# cyb5b – Cytochrome b5 type B, Danio rerio

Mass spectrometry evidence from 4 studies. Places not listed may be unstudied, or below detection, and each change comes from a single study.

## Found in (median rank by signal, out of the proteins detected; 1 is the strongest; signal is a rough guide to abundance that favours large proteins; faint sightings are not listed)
* larval trunk: #1900 of 5700 (1 study)
* liver: #2100 of 5200 (1 study)
* atrium: #2200 of 5300 (1 study)
* ventricle: #2600 of 5000 (1 study)
* PAC2 cells: #4100 of 6400 (1 study)